Homo sapiens PIAS3 – E3 SUMO-protein ligase PIAS3

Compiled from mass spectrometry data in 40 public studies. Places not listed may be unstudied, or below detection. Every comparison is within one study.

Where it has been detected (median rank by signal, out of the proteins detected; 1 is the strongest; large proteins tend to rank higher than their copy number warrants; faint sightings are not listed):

- decidua; #820 of 1900 (1 study)
- LP-1 cells; #3400 of 8100 (1 study)
- OPM-2 cells; #3500 of 8100 (1 study)
- germinal vesicle oocytes; #3100 of 6000 (1 study)
- mesenchymal stem cells; #3400 of 6300 (1 study)
- PSN1 cells; #4100 of 8900 (1 study)
- Huh7 cells; #4600 of 10000 (2 studies, 1900 to 7200)
- IMR-90 cells; #4400 of 8800 (1 study)
- MDA-MB-231 cells; #4100 of 7000 (1 study)
- BT-549 cells; #4400 of 7000 (1 study)
- MCF7 cells; #4500 of 6900 (1 study)
- MDA-MB-468 cells; #5700 of 11000 (1 study)
- T47D cells; #4600 of 6900 (1 study)
- HCT116 cells; #5300 of 9000 (3 studies, 910 to 6700)
- prostate cancer cells; #5500 of 9600 (1 study)
- induced pluripotent stem cells; #5500 of 8800 (4 studies, 2200 to 6400)
- D283 Med cells; #5900 of 9600 (1 study)
- PANC-1 cells; #5700 of 8500 (2 studies, 5600 to 5800)
- iPSC-derived cardiomyocytes; #6600 of 11000 (1 study)
- A375 cells; #6000 of 9000 (1 study)
- SH-SY5Y cells; #5900 of 8700 (3 studies, 5600 to 6500)
- embryoid bodies; #6200 of 9500 (1 study)
- 1321N1 cells; #7100 of 11000 (1 study)

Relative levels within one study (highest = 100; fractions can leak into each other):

- prostate cancer cell lines 100, pleura cancer cell lines 93, autonomic ganglia cancer cell lines 84, urinary tract cancer cells 80, down to thyroid cancer cells 36
- MCF7 cells 100, SK-BR-3 cells 82, HCC1187 cells 81, HCC70 cells 81, down to HCC1937 cells 46

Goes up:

- human 22Rv1 prostate cancer cells vs human RWPE-1 benign prostate epithelial cells; 22Rv1 prostate cancer cells vs benign RWPE-1 cells, both in MEM: quantified only in 22Rv1 (n=3)
- human IMR90 lung fibroblasts; 8 uM Bortezomib (4 h) vs untreated, proliferative cells: 1.8× (n=4)
- human IMR90 lung fibroblasts; 8 uM Bortezomib (4 h) vs untreated, senescent cells: 2.1× (n=4)
- induced hepatocytes differentiated from human iPSCs in culture vs human induced pluripotent stem cells; induced hepatocytes vs iPSCs, both control: 1.8× (n=5)
- human SK-N-BE2 neuroblastoma cells expressing Cas9; MPP8 knockout vs non-targeting control: quantified only in MPP8 knockout (n=3)

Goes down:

- human A549 cells; influenza A virus infection (18 h) vs mock: 2× (n=3)
- human HMC3 microglial cells; narciclasine (24 h) vs DMSO: 2× (n=3)
- proliferative early-passage human IMR90 lung fibroblasts; DMAG-17 (3 days) vs untreated: 2× (n=3)
- H9 human embryonic stem cells differentiating into induced neurons by NGN2 induction; day 10 vs day 0 of neuronal differentiation: 1.5× (n=2)
- human induced pluripotent stem cells differentiated into keratinocytes in culture; day 17 of differentiation vs day 0: 3.4× (n=5)
- human KOLF2.1J iPSCs differentiated into neurons in culture; day 7 of neuronal differentiation vs undifferentiated iPSCs: 2.3× (n=5)
- human KOLF2.1J iPSCs differentiated into neurons in culture; day 10 of neuronal differentiation vs undifferentiated iPSCs: 2.9× (n=5)
- human KOLF2.1J iPSCs differentiated into neurons in culture; day 14 of neuronal differentiation vs undifferentiated iPSCs: 3.5× (n=5)
- human KOLF2.1J iPSCs differentiated into neurons in culture; day 21 of neuronal differentiation vs undifferentiated iPSCs: 4.2× (n=5)
- human KOLF2.1J iPSCs differentiated into neurons in culture; day 28 of neuronal differentiation vs undifferentiated iPSCs: 8.5× (n=5)
- human RPE1 cells arrested in G1 with palbociclib; palbociclib alone (enlarged) vs palbociclib plus Torin1 for 6 days: 1.7× (n=3)
- human RPE1 cells arrested in G1 with palbociclib; enlarged cells vs contact-inhibited cells, both in palbociclib for 6 days: 1.8× (n=3)
- human SH-SY5Y neuroblastoma cells; differentiation for 10 days vs undifferentiated, wild type: 2.5× (n=3)

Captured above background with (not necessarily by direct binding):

- streptavidin pull-downs of biotinylated proteins from human HEK293T cells expressing miniTurbo fusions; MAFG miniTurbo pull-down (DMSO) vs NLS-miniTurbo control: quantified only in MAFG DMSO (n=2)
- streptavidin pull-downs of BioID fusions from human NCI-H660 cells; FOXA1-BioID vs GFP-BioID: quantified only in FOXA1 bait (n=3)
- streptavidin pull-downs of BioID fusions from human NCI-H660 cells; FOXA2-BioID vs GFP-BioID: quantified only in FOXA2 bait (n=3)
- Ni-NTA pull-downs of RNF4-TULIP2 constructs from human U2OS cells; RNF4-TULIP2 pull-down vs RNF4-TULIP2-ΔGG pull-down: quantified only in RNF4-TULIP2 (n=2)
- streptavidin pull-downs from human U2OS cell lines stably expressing TurboID constructs; TurboID-PML wild type vs TurboID alone: quantified only in PML WT (n=3)
- streptavidin pull-downs from human U2OS cell lines stably expressing TurboID constructs; TurboID-PML wild type vs TurboID alone, both with arsenic trioxide: quantified only in PML WT ATO (n=3)
- anti-GFP nanobody pull-downs from nuclear extracts of human U2OS cells; YFP-PML pull-down vs wild-type control pull-down, both untreated: 88× (n=4)
- anti-GFP nanobody pull-downs from nuclear extracts of human U2OS cells; YFP-PML pull-down vs wild-type control pull-down, both treated with 1 uM arsenic for 2 h: 220× (n=4)
- RIME chromatin pull-downs from human VCaP cells; SUMO2/3 pull-down vs IgG control pull-down, vehicle-treated: quantified only in SUMO DMSO vehicle (n=3)
- RIME chromatin pull-downs from human VCaP cells; AR pull-down vs normal rabbit serum control pull-down, both with DHT for 2 h: quantified only in AR DMSO DHT (n=3)

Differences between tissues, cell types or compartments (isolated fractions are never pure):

- Homo sapiens HEK293F cells; nuclear fraction vs cytoplasmic fraction: quantified only in nucleus input (n=4)